Bacteroides thetaiotaomicron grown on porcine mucin versus glucose (1 to 301 of 603)

Bacteroides thetaiotaomicron was grown anaerobically in a defined minimal medium with either porcine mucin or glucose as the sole carbon source. Mucins are heavily O-glycosylated proteins of the gut mucus layer. Gut Bacteroides can forage on mucin glycans using polysaccharide utilization loci, which encode SusC/SusD uptake proteins, glycoside hydrolases, sulfatases and glycan-targeting peptidases.

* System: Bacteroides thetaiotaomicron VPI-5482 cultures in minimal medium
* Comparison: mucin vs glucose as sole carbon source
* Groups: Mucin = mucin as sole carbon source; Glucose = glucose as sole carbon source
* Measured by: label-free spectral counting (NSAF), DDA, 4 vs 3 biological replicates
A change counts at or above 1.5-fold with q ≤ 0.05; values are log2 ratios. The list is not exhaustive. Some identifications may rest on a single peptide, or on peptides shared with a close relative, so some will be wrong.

Of 1919 proteins tested, 370 were higher and 233 lower in “Mucin” than in “Glucose”.

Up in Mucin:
gene	protein_name	log2_ratio
BT_4247	SusC homolog	+6.9
BT_1973	Glutamate dehydrogenase	+5.7
susB	Glucan 1,4-alpha-glucosidase SusB	+5.6
BT_3348	Putative unsaturated glucuronyl hydrolase	+5.5
BT_0506	Beta-hexosaminidase	+5.1
fucI	L-fucose isomerase	+5.1
BT_3985	Lipoprotein	+5.0
BT_1039	SusD homolog	+4.8
BT_4243	Glycosyl hydrolase family 109 protein 1	+4.7
BT_3983	SusC homolog	+4.7
BT_4411	DUF4627 domain-containing protein	+4.5
BT_0488	2-dehydro-3-deoxygluconokinase	+4.4
BT_1032	Alpha-1,2-mannosidase family protein	+4.0
BT_3868	Beta-N-hexosaminidase, glycosyl hyrolase family 20	+4.0
BT_4241	beta-galactosidase (EC 3.2.1.23) (Lactase)	+4.0
BT_4240	APH domain-containing protein	+4.0
BT_2167	Tetracycline resistance protein TetQ	+3.8
BT_1196	Pyruvate carboxylase subunit B	+3.8
BT_1819	Winged helix-turn-helix domain-containing protein	+3.7
BT_1210	Cytochrome D ubiquinol oxidase subunit I	+3.7
BT_1529	Two-component system response regulator	+3.6
BT_2034	Two-component system response regulator	+3.6
BT_1449	Biotin carboxylase (EC 6.3.4.14) (Acetyl-coenzyme A carboxylase biotin carboxylase subunit A)	+3.5
BT_1624	Putative secreted sulfatase	+3.4
BT_0459	Beta-hexosaminidase	+3.3
BT_4395	O-GlcNAcase BT_4395	+3.3
BT_0902	DNA-binding protein	+3.3
kduI2	4-deoxy-L-threo-5-hexosulose-uronate ketol-isomerase 2	+3.3
BT_4661	DUF4958 domain-containing protein	+3.2
BT_2360	Transcriptional regulator	+3.2
BT_0925	ABC transporter, ATP-binding protein	+3.1
BT_4337	Beta-hexosaminidase	+3.1
kduI1	4-deoxy-L-threo-5-hexosulose-uronate ketol-isomerase 1	+3.0
BT_3988	Putative peptidoglycan bound protein	+3.0
BT_3767	Lactaldehyde reductase	+2.9
BT_1842	Alpha-L-fucosidase	+2.9
glaB	Alpha-1,3-galactosidase B	+2.8
BT_1450	Propionyl-CoA carboxylase beta chain	+2.8
BT_0458	Beta-mannosidase	+2.8
BT_3994	Putative alpha-1,2-mannosidase	+2.8
hutU	Urocanate hydratase (Urocanase) (EC 4.2.1.49) (Imidazolonepropionate hydrolase)	+2.8
BT_0489	Putative gluconate aldolase	+2.7
BT_1731	DUF4924 family protein	+2.7
BT_0644	Pyruvate, phosphate dikinase (EC 2.7.9.1)	+2.7
BT_0356	Aldose 1-epimerase (EC 5.1.3.3)	+2.7
atpH	ATP synthase subunit delta	+2.7
bioD	ATP-dependent dethiobiotin synthetase BioD (EC 6.3.3.3) (DTB synthetase) (DTBS) (Dethiobiotin synthase)	+2.6
rnfB	Ion-translocating oxidoreductase complex subunit B (EC 7.-.-.-) (Rnf electron transport complex subunit B)	+2.6
BT_2008	YicC-like family protein	+2.6
BT_1332	Pyridoxal phosphate homeostasis protein (PLP homeostasis protein)	+2.6
BT_3958	SusC homolog	+2.5
BT_2690	Histidine ammonia-lyase (EC 4.3.1.3)	+2.5
BT_4305	Putative alpha-amylase	+2.5
BT_4304	Glycoside transferase family 4	+2.5
BT_3233	Galactose mutarotase-like protein	+2.5
BT_1696	Oxaloacetate decarboxylase beta chain	+2.5
BT_0380	Nucleotide sugar epimerase	+2.4
BT_2274	Translation initiation factor IF-2	+2.4
BT_3904	Putative multidrug resistance protein	+2.4
rnfC	Ion-translocating oxidoreductase complex subunit C (EC 7.-.-.-) (Rnf electron transport complex subunit C)	+2.4
BT_3801	RteB, two-component system response regulator	+2.4
BT_0379	UDP-glucose 6-dehydrogenase (EC 1.1.1.22)	+2.4
rnfG	Ion-translocating oxidoreductase complex subunit G (EC 7.-.-.-) (Rnf electron transport complex subunit G)	+2.4
BT_1838	Putative alanyl dipeptidyl peptidase	+2.4
sucD	Succinate--CoA ligase	+2.3
BT_0350	Xylulose kinase (Xylulokinase)	+2.3
BT_3305	Fructokinase	+2.3
BT_3885	Putative phosphohydrolase, Icc family	+2.3
BT_3737	YtxH domain-containing protein	+2.2
BT_2689	Putative TetR transcriptional regulator	+2.2
BT_1033	1,4-beta-mannosyl-N-acetylglucosamine phosphorylase	+2.2
BT_3990	Putative alpha-1,2-mannosidase	+2.2
BT_3902	Putative transport-related membrane protein	+2.2
BT_2389	Putative transport protein	+2.1
BT_4293	AAA-ATPase_like domain-containing protein	+2.1
BT_2527	Uridine kinase (Uridine monophosphokinase)	+2.1
ung	Uracil-DNA glycosylase	+2.1
BT_3905	Putative alkaline protease aprF	+2.1
BT_3874	DUF4488 domain-containing protein	+2.1
BT_4682	Glycoside hydrolase family 95	+2.1
BT_1183	Two-component system sensor histidine kinase/response regulator, hybrid (One component system)	+2.1
BT_4755	Putative two-component system sensor histidine kinase, putative heat shock protein	+2.0
rsmI	Ribosomal RNA small subunit methyltransferase I (EC 2.1.1.198) (16S rRNA 2'-O-ribose C1402 methyltransferase) (rRNA (cytidine-2'-O-)-methyltransferase RsmI)	+2.0
ppk	Polyphosphate kinase (EC 2.7.4.1) (ATP-polyphosphate phosphotransferase) (Polyphosphoric acid kinase)	+2.0
BT_1746	AAA_14 domain-containing protein	+2.0
BT_2374	DUF3857 domain-containing protein	+2.0
BT_1088	PorV domain-containing protein	+2.0
BT_3899	Transcriptional regulator	+2.0
BT_1300	DUF2764 domain-containing protein	+2.0
BT_3355	Putative auxin-regulated protein	+2.0
rlmN	Probable dual-specificity RNA methyltransferase RlmN	+2.0
BT_0901	Putative universal stress protein UspA	+1.9
BT_3232	Gluconate 5-dehydrogenase	+1.9
BT_1879	Protease IV	+1.9
BT_1301	ATP synthase subunit E	+1.9
BT_4303	Glycogen debranching enzyme-related protein (4-alpha-glucanotransferase)	+1.9
BT_1328	DUF3078 domain-containing protein	+1.8

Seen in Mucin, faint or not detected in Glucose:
gene	protein	replicates_detected
BT_1535	ABC transporter ATP-binding protein	4/4
BT_4246	SusD homolog	4/4
BT_4244	Peptidase M60 domain-containing protein	4/4
BT_1536	ABC transporter permease	4/4
BT_1037	Concanavalin A-like lectin/glucanase	4/4
BT_2821	SusD homolog	4/4
BT_4655	Tat pathway signal sequence	4/4
BT_2819	SusD homolog	4/4
BT_3332	SusC homolog	4/4
BT_1040		4/4
BT_3331	SusD homolog	4/4
BT_4659	SusD homolog	4/4
BT_1045	Concanavalin A-like lectin/glucanase	4/4
hepC	Heparin-sulfate lyase	4/4
BT_3986	Putative patatin-like protein	4/4
BT_4658	Glucuronyl hydrolase	4/4
BT_4299	Putative cell surface protein	4/4
BT_4296	MscS mechanosensitive ion channel	4/4
BT_2822	BACON domain-containing protein	4/4
BT_2823	BACON domain-containing protein	4/4
susF	Outer membrane protein SusF	4/4
BT_4297	SusD homolog	4/4
BT_1044	Putative secreted endoglycosidase, GH family 18	4/4
BT_1038	Putative secreted endoglycosidase	4/4
BT_1530	Putative outer membrane protein OprM	4/4
BT_2818	SusC homolog	4/4
BT_1274	L-fuculose-1-phosphate aldolase	4/4
BT_1042	SusC homolog	4/4
BT_3349	Endo-4-O-sulfatase	4/4
BT_3330	DUF5017 domain-containing protein	4/4
BT_2820	SusC homolog	4/4
BT_4295	Putative chitobiase	4/4
BT_1532	ABC transporter permease	4/4
BT_1043	SusD homolog	4/4
BT_3169	Alpha-xylosidase	4/4
BT_1554	Alanine dehydrogenase (EC 1.4.1.1)	4/4
BT_1583	Thioredoxin domain-containing protein	4/4
BT_2824	Beta-glucanase	4/4
BT_1036	Coagulation factor 5/8 type, C-terminal	4/4
susE	Outer membrane protein SusE	4/4
BT_4654	ROK family transcriptional repressor, with glucokinase domain	4/4
BT_4410	Heparinase	4/4
BT_2119	Transmembrane protein, possibly involved in transport	4/4
BT_1533	Putative ABC transporter permease component	4/4
nrfA	Cytochrome c-552	4/4
BT_2361	HTH cro/C1-type domain-containing protein	4/4
BT_2693	glutamate formimidoyltransferase (EC 2.1.2.5)	4/4
BT_4652	Oligosaccharide lyase	4/4
BT_3984	SusD homolog	4/4
BT_1625	Putative exported fucosidase	4/4
susA	Neopullulanase SusA	4/4
BT_4407	Concanavalin A-like lectin/glucanase	4/4
BT_3115	Putative proline dehydrogenase/delta-1-pyrroline-5-carboxylate dehydraogenase	4/4
chonabc	Chondroitin sulfate ABC exolyase	4/4
BT_4656	N-acetylglucosamine-6-O-sulfatase	4/4
BT_1276	Rhamnose mutarotase	4/4
BT_3328	DUF4955 domain-containing protein	4/4
BT_4404	SusC homolog	4/4
BT_4675	Heparin lyase I	4/4
BT_3529	Aldose 1-epimerase (EC 5.1.3.3)	4/4
BT_2691	Methenyltetrahydrofolate cyclohydrolase	4/4
BT_1464	Putative acetyltransferase, (GNAT) family	4/4
hppA	Putative K(+)-stimulated pyrophosphate-energized sodium pump	4/4
BT_1627	Beta-hexosaminidase	4/4
BT_1046	SusC homolog	4/4
BT_3979	Putative methyltransferase	4/4
BT_1049	Putative patatin-like protein	4/4
BT_2825	Chitinase	4/4
BT_1626	Beta-galactosidase (EC 3.2.1.23) (Lactase)	4/4
BT_1235	AraC-type transcription regulator	4/4
BT_1629	DUF5006 domain-containing protein	4/4
BT_1272	FucR	4/4
BT_0484	SusD homolog	4/4
BT_1035	Coagulation factor 5/8 type, C-terminal	4/4
BT_2559	SusD homolog	4/4
BT_4038	SusD homolog	4/4
BT_4406	Putative secreted endoglycosidase	4/4
BT_1628	Putative sulfatase yidJ	4/4
BT_4405	SusD homolog	4/4
BT_1414	Alginate_exp domain-containing protein	4/4
BT_2118	Transporter, AcrB/D/F family	4/4
BT_1275	L-fuculose kinase	4/4
BT_1048	Putative secreted endoglycosidase	4/4
BT_3333	N-acetylgalactosamine-6-O-sulfatase	4/4
BT_4532	DUF5405 domain-containing protein	4/4
BT_3673	TonB	4/4
BT_1050	Coagulation factor 5/8 type, C-terminal	4/4
BT_1630	SusD homolog	4/4
BT_2117	Outer membrane protein, putative	4/4
BT_0815	DUF3332 domain-containing protein	4/4
BT_2018	Phosphoesterase (EC 3.1.4.-)	4/4
AB6-1_Cage3_bin.98_01082		4/4
BT_4035	HTH cro/C1-type domain-containing protein	4/4
pth	Peptidyl-tRNA hydrolase	4/4
BT_0460	Beta-hexosaminidase	4/4
BT_0816	DoxX-like protein	4/4
BT_0734	TonB-dependent receptor	4/4

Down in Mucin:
gene	description	log2_ratio
BT_1486	Quinoprotein amine dehydrogenase-like protein	-3.9
BT_1490	YncE family protein	-3.8
BT_1956	Putative cell surface protein	-3.5
BT_1487	Quinonprotein alcohol dehydrogenase-like protein	-2.9
BT_2480	Aminotransferase, class IV	-2.9
BT_2159	Putative oxidoreductase	-2.9
BT_1574	Putative outer membrane protein	-2.8
BT_0147	Lipoprotein	-2.8
BT_3629	Lipoprotein	-2.8
BT_2064	DUF4374 domain-containing protein	-2.6
BT_3840	Putative RNA-binding protein rbpA	-2.5
BT_0988	Magnesium-transporting ATPase, P-type 1 (EC 7.2.2.14) (Mg(2+) transport ATPase, P-type 1)	-2.5
BT_1400	Putative hydrolase	-2.4
BT_1895	DUF4430 domain-containing protein	-2.4
BT_1762	SusD homolog	-2.4
rpmF	Large ribosomal subunit protein bL32	-2.3
BT_1085	Putative lipoprotein	-2.3
BT_3453	Penicillin-binding protein	-2.2
BT_0784	Putative RNA-binding protein	-2.2
BT_1869	Transposase	-2.1
BT_1915	Biotin carboxylase (EC 6.3.4.14) (Acetyl-coenzyme A carboxylase biotin carboxylase subunit A)	-2.0
BT_0898	ATP-dependent Clp protease	-2.0
BT_1955	Putative cell wall biogenesis protein	-1.9
BT_3398	Putative lipoprotein	-1.9
BT_2233	DUF4834 family protein	-1.9
BT_0334	Tetratricopeptide repeat protein	-1.9
BT_1759	Levanase (2,6-beta-D-fructofuranosidase)	-1.9
BT_2136	Putative purple acid phosphatase	-1.8
BT_1763	SusC homolog	-1.8
recX	Regulatory protein RecX	-1.8
BT_2402	Phosphoglycerate mutase	-1.8
BT_1954	Putative surface layer protein	-1.8
BT_0329	Ketoisovalerate oxidoreductase subunit vorA	-1.8
BT_1358	Putative transcriptional regulator	-1.8
BT_1896	Putative cell surface antigen	-1.8
rpmG	Large ribosomal subunit protein bL33	-1.8
AB5-1_Cage1_bin.90_00587	Uroporphyrinogen-III synthase HemD, putative	-1.7
BT_2812	Alkyl hydroperoxide reductase C (EC 1.11.1.26) (Peroxiredoxin) (Thioredoxin peroxidase)	-1.7
BT_2065	Putative TonB-linked outer membrane receptor	-1.7
BT_3630	Putative lipoprotein	-1.7
rpmE2	Large ribosomal subunit protein bL31B	-1.7
leuB	3-isopropylmalate dehydrogenase	-1.7
BT_0731	Occludin	-1.6
BT_1953	Putative TonB-linked outer membrane receptor	-1.6
BT_1998	Anaerobic ribonucleoside-triphosphate reductase	-1.6
dut	Deoxyuridine 5'-triphosphate nucleotidohydrolase	-1.6
BT_3724	Cationic outer membrane protein	-1.6
BT_3760	argininosuccinate synthase (EC 6.3.4.5) (Citrulline--aspartate ligase)	-1.5
psd	Phosphatidylserine decarboxylase proenzyme	-1.5
BT_1496	Hemolysin-related protein, containing CBS domain	-1.5
BT_0149	Peptidase	-1.5
clpP	ATP-dependent Clp protease proteolytic subunit	-1.5
BT_4738	Formate acetyltransferase (EC 2.3.1.54) (Pyruvate formate-lyase)	-1.5
BT_3936	prephenate dehydratase (EC 4.2.1.51)	-1.4
leuC	3-isopropylmalate dehydratase large subunit	-1.4
BT_4188	Enoyl-[acyl-carrier-protein] reductase	-1.4
rplO	Large ribosomal subunit protein uL15	-1.4
BT_2268	SusC homolog	-1.4
BT_0517	Flavodoxin	-1.4
BT_0854	DNA methylase	-1.4
BT_2409	Putative TonB-dependent outer membrane protein	-1.4
rbfA	Ribosome-binding factor A	-1.4
BT_3358	3-oxoacyl-[acyl-carrier-protein] synthase 2 (EC 2.3.1.179)	-1.4
BT_1194	Outer membrane protein, OmpA family	-1.4
BT_1952	Fe3+ ABC transporter, periplasmic iron-binding protein	-1.4
gmd	GDP-mannose 4,6-dehydratase (EC 4.2.1.47) (GDP-D-mannose dehydratase)	-1.4
BT_1435	YtxH domain-containing protein	-1.4
BT_1456	Thioredoxin (TRX)	-1.3
BT_2207	tRNA threonylcarbamoyladenosine biosynthesis protein TsaE (t(6)A37 threonylcarbamoyladenosine biosynthesis protein TsaE)	-1.3
rpsL	Small ribosomal subunit protein uS12	-1.3
BT_1678	DUF2520 domain-containing protein	-1.3
BT_2269	SusD homolog	-1.3
rplN	Large ribosomal subunit protein uL14	-1.3
BT_3723	Putative outer membrane protein OmpH	-1.3
potA	Spermidine/putrescine import ATP-binding protein PotA	-1.3
BT_0955	HlyD_D23 domain-containing protein	-1.3
BT_3745	PCMD domain-containing protein	-1.3
BT_2043	DUF6249 domain-containing protein	-1.3
BT_3073	tRNA-dihydrouridine synthase (EC 1.3.1.-)	-1.3
nusA	Transcription termination/antitermination protein NusA	-1.3
kdsB	3-deoxy-manno-octulosonate cytidylyltransferase	-1.2
AB6-1_Cage3_bin.98_02280		-1.2
tgt	Queuine tRNA-ribosyltransferase (EC 2.4.2.29) (Guanine insertion enzyme) (tRNA-guanine transglycosylase)	-1.2
BT_4098	Trk system potassium uptake protein TrkA	-1.2
BT_4677	PepSY_like domain-containing protein	-1.2
proA	Gamma-glutamyl phosphate reductase	-1.2
BT_2076	Acetolactate synthase small subunit (AHAS) (ALS) (EC 2.2.1.6) (Acetohydroxy-acid synthase small subunit)	-1.2
BT_1365	DUF3127 domain-containing protein	-1.2
BT_2542	Putative haloacid dehalogenase-like hydrolase	-1.2
BT_2257	Lipoprotein, putative	-1.2
BT_3071	Thioesterase family-like protein	-1.2
BT_1914	Thioredoxin	-1.2
trpD	Anthranilate phosphoribosyltransferase	-1.2
frr	Ribosome-recycling factor	-1.2
nqrC	Na(+)-translocating NADH-quinone reductase subunit C	-1.2
rplS	Large ribosomal subunit protein bL19	-1.2
ribBA	Riboflavin biosynthesis protein RibBA	-1.1

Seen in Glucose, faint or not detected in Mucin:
gene_or_accession	protein	replicates_detected
BT_1488	Putative cell surface protein	3/3
BT_2479	Iron-regulated protein A	3/3
AB6-1_Cage3_bin.98_02252		3/3
BT_1614	Conserved domain protein	3/3
BT_1820	Pyruvate dehydrogenase	3/3
BT_3438	Lipocalin-like domain-containing protein	3/3
truA	tRNA pseudouridine synthase A	3/3
BT_2063	PepSY domain-containing protein	3/3
BT_2170	Lipoprotein	3/3
BT_2141	Putative N-acetylmuramoyl-L-alanine amidase amiA	3/3

Mucin induces the BT_4244–BT_4247 locus, which includes an M60-family peptidase of the kind that attacks glycosylated mucin backbones; its SusD and peptidase were not detected on glucose. Enzymes for mucin sugars are also raised, including L-fucose isomerase, several beta-hexosaminidases, O-GlcNAcase and a secreted sulfatase. Commercial mucin is a crude preparation, and the rise in an unsaturated glucuronyl hydrolase and in SusB may point to glycosaminoglycans or other glycans that co-purify with it.